**BP2953 (YbhB/YbcL family Raf kinase inhibitor-like protein), Bordetella pertussis [Q7VUW6]**

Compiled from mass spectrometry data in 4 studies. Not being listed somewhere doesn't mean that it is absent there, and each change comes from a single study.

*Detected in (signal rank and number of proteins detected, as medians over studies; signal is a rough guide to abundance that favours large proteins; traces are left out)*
  cultured cells  #240 of 1500 (4 studies, 63 to 770)

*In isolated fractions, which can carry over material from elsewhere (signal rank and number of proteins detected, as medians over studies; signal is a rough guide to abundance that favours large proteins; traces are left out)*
  cultured cells, culture medium  #150 of 710 (1 study)

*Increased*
  50 mM MgSO4 modulating conditions vs non-modulating conditions, in wild type — Bordetella pertussis Tohama I cells grown in Stainer-Scholte medium — 1.8-fold (n=5)

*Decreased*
  hfq deletion vs wild type, both in iron-depleted medium — Bordetella pertussis Tohama I cultured in Steiner-Scholte medium — 1.7-fold (n=4)